## Homo sapiens KRT77 – Keratin, type II cytoskeletal 1b

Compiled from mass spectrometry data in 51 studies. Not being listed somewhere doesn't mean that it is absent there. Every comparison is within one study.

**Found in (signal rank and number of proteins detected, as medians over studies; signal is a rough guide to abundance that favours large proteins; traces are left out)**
- sweat — #27 of 920 (2 studies, 25 to 29)
- head and neck squamous cell carcinoma tumor — #110 of 9200 (1 study)
- epidermis of skin equivalent — #140 of 3700 (1 study)
- gingiva — #100 of 1400 (1 study)
- epidermis — #120 of 1000 (5 studies, 22 to 1100)
- skin dermal-epidermal junction — #120 of 920 (1 study)
- endometrium — #300 of 4000 (1 study)
- organotypic epidermis — #400 of 6700 (1 study)
- skin — #230 of 1900 (12 studies, middle half 160 to 860)
- ovary — #250 of 2300 (1 study)
- saliva — #160 of 790 (5 studies, 110 to 530)
- thyroid — #320 of 2200 (1 study)
- stratum corneum — #450 of 3500 (1 study)
- dental plaque (microbial community with Homo sapiens) — #390 of 2500 (1 study)
- tonsil — #370 of 2200 (1 study)
- hair shaft — #200 of 440 (1 study)
- skin epidermis — #150 of 240 (1 study)
- ocular surface — #430 of 1600 (1 study)
- SiHa cells — #420 of 1400 (1 study)
- melanoma — #980 of 6100 (2 studies, 700 to 1200)
- placenta — #660 of 2500 (1 study)
- esophagus — #770 of 3400 (3 studies, 45 to 4000)
- dermis — #670 of 2300 (3 studies, 430 to 770)
- prostate — #780 of 2500 (1 study)
- anus — #840 of 2600 (1 study)
- skin organoid epidermis — #1900 of 7100 (1 study)
- municipal wastewater influent (microbial community with Homo sapiens) — #2200 of 9000 (1 study)
- parietal cortex — #1400 of 3700 (1 study)
- A431 cells — #1700 of 4400 (1 study)
- skin tumor — #2100 of 6500 (1 study)
- HaCaT cells — #1900 of 3900 (3 studies, 760 to 4600)
- oral squamous cell carcinoma — #2200 of 4600 (1 study)
- temporal lobe — #2200 of 3800 (1 study)
- adrenal gland — #2200 of 3600 (1 study)

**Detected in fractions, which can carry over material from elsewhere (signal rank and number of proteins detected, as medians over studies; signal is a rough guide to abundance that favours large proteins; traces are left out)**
- skin, soluble ECM extract — #42 of 700 (1 study)
- skin, amyloid fibril extract — #98 of 1900 (1 study)
- salivary pellicle, pellicle — #65 of 430 (1 study)

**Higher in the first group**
- abrocitinib 4 weeks vs before treatment, lesional skin, in skin tape strips from adults with moderate-to-severe atopic dermatitis, abrocitinib arm: 4.4× (n=11)

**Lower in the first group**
- DRESS vs healthy skin, in pan-cytokeratin-positive keratinocytes laser-microdissected from FFPE skin biopsies of people: 3.4× (n=5)
- Barrett's esophagus vs normal esophagus, in esophageal biopsies from humans: 26× (n=5)
- lesional psoriasis skin vs healthy control skin, in laser-microdissected inner epidermis (excluding stratum corneum) of human skin biopsies: 5.3× (n=8)
- psoriatic lesional skin vs healthy skin, in skin biopsies of human volunteers and psoriasis patients: 15× (n=5)
- lesional vs normally looking skin of psoriasis patients, in skin biopsies of human volunteers and psoriasis patients: 8× (n=5)